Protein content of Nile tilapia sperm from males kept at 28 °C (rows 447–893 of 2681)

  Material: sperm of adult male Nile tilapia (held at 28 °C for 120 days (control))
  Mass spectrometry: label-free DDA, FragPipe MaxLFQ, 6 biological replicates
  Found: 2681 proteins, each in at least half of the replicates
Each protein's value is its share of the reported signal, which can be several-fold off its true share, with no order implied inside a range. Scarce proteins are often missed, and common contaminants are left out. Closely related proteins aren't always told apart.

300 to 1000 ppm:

| Gene | Description |
| --- | --- |
| A0A669B6T7 | Si:ch211-191j22.3 |
| A0A669CKG6 | ATP synthase F(0) complex subunit e, mitochondrial |
| A0A669D6E1 | Synaptonemal complex central element protein 2 |
| acads | Short-chain specific acyl-CoA dehydrogenase, mitochondrial |
| acsl3b | long-chain-fatty-acid--CoA ligase |
| ak8 | Adenylate kinase 8 |
| ak9 | Adenylate kinase 9 |
| aldh7a1 | Alpha-aminoadipic semialdehyde dehydrogenase |
| apoa2 | Apolipoprotein A-II |
| ARF1 | ADP-ribosylation factor 2b |
| atp2a3 | Calcium-transporting ATPase |
| ATP6 | ATP synthase subunit a |
| bsg | Basigin |
| C6orf120 | Chromosome 6 open reading frame 120 |
| cct4 | T-complex protein 1 subunit delta |
| cfap52 | Cilia- and flagella-associated protein 52 |
| cfap70 | Cilia and flagella associated protein 70 |
| ckap5 | Cytoskeleton associated protein 5 |
| cltca | Clathrin heavy chain |
| COI | Cytochrome c oxidase subunit 1 |
| cpne1 | Copine-3 |
| cpt2 | Carnitine O-palmitoyltransferase 2, mitochondrial |
| cs | Citrate synthase |
| csnk2a4 | non-specific serine/threonine protein kinase |
| CYTB | Cytochrome b |
| dnal4 | Dynein light chain |
| EEF2 | Eukaryotic translation elongation factor 2 |
| efhb | EF-hand domain-containing protein |
| fasn | Fatty acid synthase |
| fth1b | Ferritin |
| GOT1 | Aspartate aminotransferase |
| immt | MICOS complex subunit MIC60 |
| kpnb3 | Importin-5 |
| letm1 | Mitochondrial proton/calcium exchanger protein |
| LOC100534459 | Uncharacterized protein |
| LOC100696106 | N-acetylneuraminate-9-phosphate synthase |
| LOC100698621 | NADH-ubiquinone oxidoreductase 75 kDa subunit, mitochondrial |
| LOC100700790 | High mobility group protein B2 |
| LOC100700843 | aldose reductase |
| LOC100700944 | LAS1 like ribosome biogenesis factor |
| LOC100703009 | Hydroxysteroid (11-beta) dehydrogenase 1-like a |
| LOC100703518 | Protein transport protein SEC61 subunit alpha |
| LOC100704678 | Glutaryl-CoA dehydrogenase, mitochondrial |
| LOC100707601 | Retinol dehydrogenase 11 |
| LOC100709772 | NTF2-related export protein |
| LOC100709916 | Calpain 5 |
| LOC100711195 | Dehydrogenase/reductase SDR family member on chromosome X |
| LOC100711277 | Mitochondrial carnitine/acylcarnitine carrier protein |
| LOC100712571 | Fetuin B |
| LOC109194353 | Cystatin domain-containing protein |
| mccc1 | Methylcrotonoyl-CoA carboxylase subunit alpha, mitochondrial |
| mlec | Malectin |
| mtx1a | Metaxin |
| ndufb4 | NADH dehydrogenase [ubiquinone] 1 beta subcomplex subunit 4 |
| ndufb8 | NADH dehydrogenase [ubiquinone] 1 beta subcomplex subunit 8, mitochondrial |
| ndufb9 | NADH dehydrogenase [ubiquinone] 1 beta subcomplex subunit 9 |
| NDUFV1 | NADH dehydrogenase [ubiquinone] flavoprotein 1, mitochondrial |
| ngly1 | Peptide-N(4)-(N-acetyl-beta-glucosaminyl)asparagine amidase |
| nup107 | Nuclear pore complex protein |
| nup133 | Nuclear pore complex protein Nup133 |
| odad4 | Outer dynein arm-docking complex subunit 4 |
| odf2a | Outer dense fiber protein 2 |
| pacrg | PARK2 co-regulated |
| PAFAH1B1 | Lissencephaly-1 homolog |
| parl | rhomboid protease |
| pdpr | Pyruvate dehydrogenase phosphatase regulatory subunit, mitochondrial |
| pigu | Phosphatidylinositol glycan anchor biosynthesis, class U |
| PLCZ1 | Phosphoinositide phospholipase C |
| pls3 | Plastin-3 |
| poc5 | Centrosomal protein POC5 |
| psmb3 | Proteasome subunit beta |
| psmb4 | Proteasome subunit beta |
| psmc6 | 26S proteasome regulatory subunit 10B |
| psmd6 | 26S proteasome non-ATPase regulatory subunit 6 |
| rangap1a | Ran GTPase-activating protein 1 |
| rcc1 | Regulator of chromosome condensation 1 |
| rpl4 | Ribosomal protein L4 |
| rpl7 | Large ribosomal subunit protein uL30 |
| RTCB | RNA-splicing ligase RtcB homolog |
| sel1l | Protein sel-1 homolog 1 |
| selenou1a | Peroxiredoxin-like 2A |
| SLC25A6 | ADP/ATP translocase |
| snx6 | Sorting nexin 6 |
| sppl2 | Signal peptide peptidase-like 2B |
| sptlc2b | serine C-palmitoyltransferase |
| stim1a | Stromal interaction molecule 1a |
| sumo1 | Small ubiquitin-related modifier |
| syngr2a | Synaptogyrin |
| tcp1 | T-complex protein 1 subunit alpha |
| tmco1 | Calcium load-activated calcium channel |
| tmem209 | Transmembrane protein 209 |
| tmem8b | Methylcrotonoyl-CoA carboxylase beta chain, mitochondrial |
| tubgcp3 | Tubulin gamma complex component 3 |
| ubtf | Upstream binding transcription factor |
| ufsp2 | Ufm1-specific protease 2 |
| vps45 | Vacuolar protein sorting-associated protein 45 |
| zgc:110319 | NFU1 iron-sulfur cluster scaffold homolog, mitochondrial |

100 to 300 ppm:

| Symbol | Protein name |
| --- | --- |
| A0A669BLH3 | Cohesin subunit SA |
| A0A669CAD9 | Cohesin subunit SA |
| A0A669DC34 | Uncharacterized protein |
| A0A669ED10 | Ig-like domain-containing protein |
| A0A669ENA1 | IFT122/SMU1 beta-propeller domain-containing protein |
| A0A669EZ43 | Enkurin domain-containing protein |
| A0A669F5V5 | Sperm-associated antigen 16 protein |
| A0A669F5Y6 | Uncharacterized protein |
| aaas | Achalasia, adrenocortical insufficiency, alacrimia |
| abcb10 | ATP-binding cassette sub-family B member 10, mitochondrial |
| abcd4 | ATP-binding cassette, sub-family D (ALD), member 4 |
| abhd16a | Abhydrolase domain containing 16A, phospholipase |
| aclyb | ATP-citrate synthase |
| acot9.1 | Acyl-CoA thioesterase 9, tandem duplicate 1 |
| acsl2 | Long-chain-fatty-acid--CoA ligase |
| actr1b | Actin related protein 1B |
| adck2 | AarF domain containing kinase 2 |
| afg3l1 | AFG3-like AAA ATPase 1 |
| AHNAK | AHNAK nucleoprotein |
| AK2 | Adenylate kinase 2, mitochondrial |
| ak7b | Adenylate kinase 7b |
| akr1a1b | alcohol dehydrogenase (NADP(+)) |
| aldh2 | aldehyde dehydrogenase (NAD(+)) |
| alg5 | Dolichyl-phosphate beta-glucosyltransferase |
| anxa11b | Annexin |
| ap2b1 | AP complex subunit beta |
| apeh | Acylamino-acid-releasing enzyme |
| APOO | MICOS complex subunit |
| arcn1b | Coatomer subunit delta |
| ARF5 | ARF GTPase 5 |
| ARL3 | ADP-ribosylation factor-like protein 3 |
| ATAD3A | ATPase family AAA domain containing 3A |
| bag6 | BCL2-associated athanogene 6 |
| bckdha | 2-oxoisovalerate dehydrogenase subunit alpha |
| bcl2l13 | BCL2 like 13 |
| BLTP1 | KIAA1109 |
| cad | Multifunctional protein CAD |
| calr | Calreticulin |
| calr3b | Calreticulin |
| CAPNS1 | Calpain, small subunit 1 b |
| ccdc40 | Coiled-coil domain 40 molecular ruler complex subunit |
| ccdc77 | Coiled-coil domain containing 77 |
| cct2 | Chaperonin containing TCP1, subunit 2 (beta) |
| cct5 | T-complex protein 1 subunit epsilon |
| cct6a | Chaperonin containing TCP1, subunit 6A (zeta 1) |
| cct7 | T-complex protein 1 subunit eta |
| cct8 | T-complex protein 1 subunit theta |
| cep112 | Centrosomal protein 112 |
| CEP128 | Centrosomal protein 128 |
| cep57l1 | Centrosomal protein 57kDa-like protein 1 |
| cetn4 | Centrin 4 |
| cfap251 | Cilia- and flagella-associated protein 251 |
| CFAP61 | Cilia and flagella associated protein 61 |
| cfap74 | Cilia and flagella associated protein 74 |
| chp1 | Calcineurin-like EF-hand protein 1 |
| clgn | Calmegin |
| clta | Clathrin light chain |
| copg2 | Coatomer subunit gamma |
| COQ7 | 5-demethoxyubiquinone hydroxylase, mitochondrial |
| cps1 | Carbamoyl-phosphate synthase [ammonia], mitochondrial |
| csnk1g2b | non-specific serine/threonine protein kinase |
| cstf1 | Cleavage stimulation factor subunit 1 |
| DCAF1 | DDB1- and CUL4-associated factor 1 |
| DCTN1 | Dynactin subunit 1 |
| dctn4 | Dynactin subunit 4 |
| degs2 | sphingolipid 4-desaturase |
| derl1 | Derlin |
| dguok | deoxyguanosine kinase |
| dhcr7 | 7-dehydrocholesterol reductase |
| dhrs4 | Dehydrogenase/reductase (SDR family) member 4 |
| dnah12 | Dynein axonemal heavy chain 12 |
| DNAJA2 | DnaJ homolog subfamily A member 2 |
| dnajb13 | DnaJ homolog subfamily B member 13 |
| dnajc11a | DnaJ homolog subfamily C member 11 |
| dnajc19 | Mitochondrial import inner membrane translocase subunit TIM14 |
| drc1 | Dynein regulatory complex protein 1 |
| dynlt2b | Dynein light chain Tctex-type 2B |
| echs1 | Enoyl-CoA hydratase, mitochondrial |
| eci1 | Enoyl-CoA delta isomerase 1, mitochondrial |
| eef1db | Eukaryotic translation elongation factor 1 delta b (guanine nucleotide exchange protein) |
| efcab1 | Calaxin |
| efhc1 | EF-hand domain (C-terminal) containing 1 |
| ei24 | EI24 autophagy associated transmembrane protein |
| eloca | Elongin-C |
| ERLIN2 | ER lipid raft associated 2 |
| ERMP1 | Endoplasmic reticulum metallopeptidase 1 |
| etfdh | Electron transfer flavoprotein-ubiquinone oxidoreductase |
| fam162a | Family with sequence similarity 162 member A |
| fdxr | NADPH:adrenodoxin oxidoreductase, mitochondrial |
| fech | Ferrochelatase |
| fis1 | Mitochondrial fission 1 protein |
| ganabb | Neutral alpha-glucosidase AB |
| GAPDH | Glyceraldehyde-3-phosphate dehydrogenase |
| GAS8 | Dynein regulatory complex subunit 4 |
| glo1 | Lactoylglutathione lyase |
| gmds | GDP-mannose 4,6 dehydratase |
| gnai3 | Adenylate cyclase-inhibiting G alpha protein |
| gne | Bifunctional UDP-N-acetylglucosamine 2-epimerase/N-acetylmannosamine kinase |
| gnpnat1 | Glucosamine 6-phosphate N-acetyltransferase |
| gosr2 | Golgi SNAP receptor complex member 2 |
| hadh | Hydroxyacyl-CoA dehydrogenase |
| hectd1 | E3 ubiquitin-protein ligase |
| hibadha | 3-hydroxyisobutyrate dehydrogenase |
| hk2 | Hexokinase-2 |
| hm13 | Histocompatibility (minor) 13 |
| hsd17b10 | 3-hydroxyacyl-CoA dehydrogenase type-2 |
| hsd17b12b | Hydroxysteroid (17-beta) dehydrogenase 12b |
| htra1b | HtrA serine peptidase 1b |
| I3KL60 | NACHT domain-containing protein |
| idh3g | Isocitrate dehydrogenase |
| IQCA1 | Zgc:153738 |
| iqub | IQ motif and ubiquitin domain containing |
| ivd | Isovaleryl-CoA dehydrogenase, mitochondrial |
| kiaa0100 | Bridge-like lipid transfer protein family member 2 |
| klhdc3l | Kelch repeat-containing protein 2 |
| KRT19 | Si:ch211-156l18.7 |
| LDHB | L-lactate dehydrogenase |
| letmd1 | LETM1 domain containing 1 |
| LOC100689836 | 14-3-3 protein beta/alpha-A |
| LOC100689869 | 14-3-3 protein epsilon |
| LOC100690586 | Serine hydroxymethyltransferase |
| LOC100690935 | Triosephosphate isomerase |
| LOC100691691 | Protein THEM6 |
| LOC100692041 | Cytochrome c |
| LOC100692115 | B30.2/SPRY domain-containing protein |
| LOC100692306 | Lectin, mannose-binding 2-like b |
| LOC100692553 | Dolichyl-diphosphooligosaccharide--protein glycosyltransferase subunit STT3B |
| LOC100693083 | Rho-related GTP-binding protein RhoA-D |
| LOC100693875 | Guanine nucleotide-binding protein G(o) subunit alpha |
| LOC100695823 | S-(hydroxymethyl)glutathione dehydrogenase |
| LOC100696314 | AP-2 complex subunit alpha |
| LOC100696596 | Guanine nucleotide-binding protein G(i) subunit alpha-1 |
| LOC100697091 | Cytochrome c oxidase subunit |
| LOC100698024 | Dynein light chain roadblock-type 2 |
| LOC100699110 | Uncharacterized LOC100699110 |
| LOC100699612 | Alpha-2-macroglobulin |
| LOC100701093 | ADRM1 26S proteasome ubiquitin receptor |
| LOC100701296 | Copine-3 |
| LOC100704190 | Complement C4B (Chido/Rodgers blood group) |
| LOC100704716 | Uncharacterized LOC100704716 |
| LOC100704930 | carnitine O-palmitoyltransferase |
| LOC100704978 | Coronin |
| LOC100705231 | ATP synthase subunit beta |
| LOC100705298 | Kelch-like protein 10 |
| LOC100705489 | lysophospholipase |
| LOC100706774 | Ig-like domain-containing protein |
| LOC100707142 | Cytochrome c oxidase subunit 5A, mitochondrial |
| LOC100707989 | SAC1 like phosphatidylinositide phosphatase b |
| LOC100708255 | Cilia- and flagella-associated protein 157 |
| LOC100708654 | 3-keto-steroid reductase/17-beta-hydroxysteroid dehydrogenase 7 |
| LOC100710173 | Septin |
| LOC100711262 | Malate dehydrogenase |
| LOC100711908 | Clathrin heavy chain |
| LOC100712419 | Cytochrome c oxidase assembly protein COX14 homolog |
| LOC100712428 | Glucose-6-phosphate isomerase |
| LOC102081683 | Complement receptor type 1 |
| LOC106097698 | Acidic mammalian chitinase |
| LOC109194261 | Leukotriene A(4) hydrolase |
| LOC109202929 | Catalase |
| LOC112841646 | Leukocyte elastase inhibitor |
| LONP1 | Lon protease homolog, mitochondrial |
| lrpprc | Leucine rich pentatricopeptide repeat containing |
| lrrc23 | Leucine-rich repeat-containing protein 23 |
| lrrc45 | Leucine rich repeat containing 45 |
| lrrc71 | 40S ribosomal protein S27 |
| MAGT1 | Dolichyl-diphosphooligosaccharide--protein glycosyltransferase subunit MAGT1 |
| map3k14a | Small ribosomal subunit protein uS17 |
| mars2 | Methionine--tRNA ligase, mitochondrial |
| mboat7 | Leukocyte receptor cluster member 4 |
| me2 | Malic enzyme |
| mfsd3 | Major facilitator superfamily domain containing 3 |
| mlf2 | Myeloid leukemia factor 2 |
| mmut | Methylmalonyl-CoA mutase, mitochondrial |
| mospd1 | Motile sperm domain-containing protein 1 |
| mpc2b | Mitochondrial pyruvate carrier |
| mrpl12 | Large ribosomal subunit protein bL12m |
| mrps35 | Mitochondrial ribosomal protein S35 |
| MTAP | S-methyl-5'-thioadenosine phosphorylase |
| MTFP1 | Mitochondrial fission process protein 1 |
| mthfd1b | C-1-tetrahydrofolate synthase, cytoplasmic |
| mul3 | RING-type E3 ubiquitin transferase |
| myh9 | Myosin-9 |
| mzt1 | Mitotic spindle organizing protein 1 |
| napab | N-ethylmaleimide-sensitive factor attachment protein, alpha b |
| ND1 | NADH-ubiquinone oxidoreductase chain 1 |
| ND2 | NADH-ubiquinone oxidoreductase chain 2 |
| ndc1 | Nucleoporin NDC1 |
| ndel1b | NudE neurodevelopment protein 1-like 1b |
| ndufa2 | NADH dehydrogenase [ubiquinone] 1 alpha subcomplex subunit 2 |
| ndufa7 | NADH dehydrogenase [ubiquinone] 1 alpha subcomplex subunit 7 |
| NDUFB1 | NADH dehydrogenase [ubiquinone] 1 beta subcomplex subunit 1 |
| ndufb7 | NADH dehydrogenase [ubiquinone] 1 beta subcomplex subunit 7 |
| ndufc2 | NADH dehydrogenase [ubiquinone] 1 subunit C2 |
| ndufs2 | NADH dehydrogenase [ubiquinone] iron-sulfur protein 2, mitochondrial |
| ndufs3 | NADH dehydrogenase [ubiquinone] iron-sulfur protein 3, mitochondrial |
| ndufs4 | NADH dehydrogenase [ubiquinone] iron-sulfur protein 4, mitochondrial |
| ndufs5 | NADH dehydrogenase [ubiquinone] iron-sulfur protein 5 |
| ndufs7 | NADH dehydrogenase [ubiquinone] iron-sulfur protein 7, mitochondrial |
| NDUFS8 | NADH dehydrogenase [ubiquinone] iron-sulfur protein 8, mitochondrial |
| nedd1 | NEDD1 gamma-tubulin ring complex targeting factor |
| nedd8l | Ubiquitin-like protein NEDD8 |
| nemp1 | Nuclear envelope integral membrane protein 1 |
| neurod1 | Large ribosomal subunit protein uL2 |
| nploc4 | Nuclear protein localization protein 4 homolog |
| nucks1a | Nuclear casein kinase and cyclin-dependent kinase substrate 1a |
| nup153 | Nuclear pore complex protein Nup153 |
| nup160 | Nucleoporin 160 |
| NUP54 | 54 kDa nucleoporin |
| nup58 | Nucleoporin 58 |
| nup62l | Nuclear pore glycoprotein p62 |
| nup85 | Nuclear pore complex protein Nup85 |
| nup93 | Nuclear pore complex protein Nup93 |
| ociad1 | OCIA domain-containing protein 1 |
| oga | Protein O-GlcNAcase |
| opa1 | Dynamin-like GTPase OPA1, mitochondrial |
| orai1b | Calcium release-activated calcium channel protein 1 |
| otub1 | ubiquitinyl hydrolase 1 |
| oxa1l | OXA1L mitochondrial inner membrane protein |
| palm3 | Paralemmin 3 |
| PARP16 | Poly [ADP-ribose] polymerase |
| pcca | Propionyl-CoA carboxylase subunit alpha |
| pccb | Propionyl-CoA carboxylase beta chain, mitochondrial |
| pdia3 | Protein disulfide-isomerase |
| pebp1 | Phosphatidylethanolamine binding protein 1 |
| pgam1b | Phosphoglycerate mutase |
| pgk1 | Phosphoglycerate kinase |
| pigk | GPI-anchor transamidase |
| pip4k2aa | Phosphatidylinositol 5-phosphate 4-kinase type-2 alpha |
| pnkd | PNKD metallo-beta-lactamase domain containing |
| pnpla6 | lysophospholipase |
| POC1A | POC1 centriolar protein homolog A |
| ppa2 | inorganic diphosphatase |
| ppib | Peptidyl-prolyl cis-trans isomerase |
| ppid | Peptidyl-prolyl cis-trans isomerase D |
| ppm1g | protein-serine/threonine phosphatase |
| prdx3 | Thioredoxin-dependent peroxide reductase, mitochondrial |
| prkacbb | cAMP-dependent protein kinase |
| prkar2aa | cAMP-dependent protein kinase type II regulatory subunit |
| psmc1b | 26S proteasome regulatory subunit 4 |
| psmc2 | 26S proteasome regulatory subunit 7 |
| psmc4 | 26S proteasome regulatory subunit 6B |
| psmc5 | 26S proteasome regulatory subunit 8 |
| psmd11b | Proteasome 26S subunit, non-ATPase 11b |
| psmd12 | 26S proteasome non-ATPase regulatory subunit 12 |
| psmd13 | 26S proteasome non-ATPase regulatory subunit 13 |
| psmd14 | Ubiquitin C-terminal hydrolase PSMD14 |
| psmd7 | 26S proteasome non-ATPase regulatory subunit 7 |
| ptgesl | Prostaglandin E synthase 2 |
| ptpn2a | Tyrosine-protein phosphatase non-receptor type |
| rab14l | Ras-related protein Rab-14 |
| rab18b | small monomeric GTPase |
| rab2a | RAB2A, member RAS oncogene family |
| rab34a | Ras-related protein Rab-34 |
| RAB7A | RAB7A, member RAS onco family |
| rab9b | small monomeric GTPase |
| rabl3 | Rab-like protein 3 |
| rad21l1 | RAD21 cohesin complex component like 1 |
| rad23b | UV excision repair protein RAD23 |
| ralaa | small monomeric GTPase |
| ranbp1 | Ran-specific GTPase-activating protein |
| RAP1GDS1 | Rap1 GTPase-GDP dissociation stimulator 1 |
| RAP2A | small monomeric GTPase |
| rbx1 | E3 ubiquitin-protein ligase RBX1 |
| retsat.2 | All-trans-retinol 13,14-reductase |
| rhoab | Rho-related GTP-binding protein RhoA-B |
| ribc1 | RIB43A-like with coiled-coils protein 1 |
| rpl10a | Ribosomal protein |
| rpl11 | Large ribosomal subunit protein uL5 |
| rpl15 | Ribosomal protein L15 |
| rpl18 | Large ribosomal subunit protein eL18 |
| rpl18a | Large ribosomal subunit protein eL20 |
| rpl23a | Large ribosomal subunit protein uL23 |
| rpl26 | Ribosomal protein L26 |
| rpl28 | Large ribosomal subunit protein eL28 |
| rpl3 | Large ribosomal subunit protein uL3 |
| rpl30 | Large ribosomal subunit protein eL30 |
| rpl34 | Large ribosomal subunit protein eL34 |
| rpl35 | Large ribosomal subunit protein uL29 |
| RPL5 | Large ribosomal subunit protein uL18 |
| rpl6 | Large ribosomal subunit protein eL6 |
| RPL7A | 60S ribosomal protein L7a |
| rpl9 | Large ribosomal subunit protein uL6 |
| rplp0 | 60S acidic ribosomal protein P0 |
| rps14 | Small ribosomal subunit protein uS11 |
| rps18 | Small ribosomal subunit protein uS13 |
| rps19 | Small ribosomal subunit protein eS19 |
| rps2 | Small ribosomal subunit protein uS5 |
| rps3 | DNA-(apurinic or apyrimidinic site) lyase |
| rps6 | 40S ribosomal protein S6 |
| rps7 | 40S ribosomal protein S7 |
| rps9 | Small ribosomal subunit protein uS4 |
| rsph10b | Radial spoke head 10 homolog B |
| rsph14 | Radial spoke head 14 homolog |
| scinla | Macrophage-capping protein |
| sdhc | Succinate dehydrogenase cytochrome b560 subunit, mitochondrial |
| sdhdb | Succinate dehydrogenase [ubiquinone] cytochrome b small subunit |
| sec61b | Protein transport protein Sec61 subunit beta |
| seh1l | SEH1-like (S. cerevisiae) |
| sfxn2 | Sidoreflexin |
| sfxn4 | Sideroflexin 4 |
| si:dkey-51e6.1 | 14 kDa phosphohistidine phosphatase |
| sigmar1 | Sigma non-opioid intracellular receptor 1 |
| SIRT5 | NAD-dependent protein deacylase sirtuin-5, mitochondrial |
| slc25a19 | Mitochondrial thiamine pyrophosphate carrier |
| SLC25A42 | Mitochondrial coenzyme A transporter SLC25A42 |
| smpd4 | Sphingomyelin phosphodiesterase 4 |
| snrpd1 | Small nuclear ribonucleoprotein Sm D1 |
| spata6 | Spermatogenesis associated 6 |
| spcs1 | Signal peptidase complex subunit 1 |
| srpra | SRP receptor subunit alpha |
| SRSF6 | Serine and arginine rich splicing factor 6a |
| ssr4 | Translocon-associated protein subunit delta |
| stambpl1 | STAM binding protein like 1 |
| stt3a | Dolichyl-diphosphooligosaccharide--protein glycosyltransferase subunit STT3A |
| stx12 | Syntaxin-12 |
| stx3b | Syntaxin-3 |
| SUCLG1 | Succinate--CoA ligase |
| syvn1 | RING-type E3 ubiquitin transferase |
| tektl1 | Tektin like 1 |
| tex264a | Testis expressed 264, ER-phagy receptor a |
| tlcd4b | TLC domain containing 4b |
| tmed3 | isocitrate dehydrogenase (NADP(+)) |
| tmed5 | Transmembrane p24 trafficking protein 5 |
| TMEM11 | Transmembrane protein 11 |
| tmem161b | Transmembrane protein 161B |
| TMEM164 | Transmembrane protein 164 |
| tmem256 | Transmembrane protein 256 |
| TMEM38B | Transmembrane protein 38B |
| tmem41aa | Transmembrane protein 41aa |
| tmpob | Thymopoietin b |
| top2a | DNA topoisomerase 2 |
| trip13 | Pachytene checkpoint protein 2 homolog |
| tspo | Translocator protein |
| tubgcp4 | Gamma-tubulin complex component |
| tvp23b | Golgi apparatus membrane protein TVP23 homolog |
| txnrd3 | thioredoxin-disulfide reductase (NADPH) |
| uba1 | E1 ubiquitin-activating enzyme |
| ubac2 | UBA domain containing 2 |
| ube2na | UBC core domain-containing protein |
| ube2nb | UBC core domain-containing protein |
| ube2v2 | Ubiquitin-conjugating enzyme E2 variant 2 |
| unm_hu7910 | Aspartate beta-hydroxylase |
| usp33 | Ubiquitin carboxyl-terminal hydrolase |
| vars1 | Valine--tRNA ligase |
| vma21 | Vacuolar ATPase assembly factor VMA21 |
| vps26b | VPS26, retromer complex component B |
| wdr90 | WD repeat-containing protein 90 |
| wrap73 | WD repeat containing, antisense to TP73 |
| xpo1a | Exportin-1 |
| zgc:153867 | EF-hand domain-containing protein |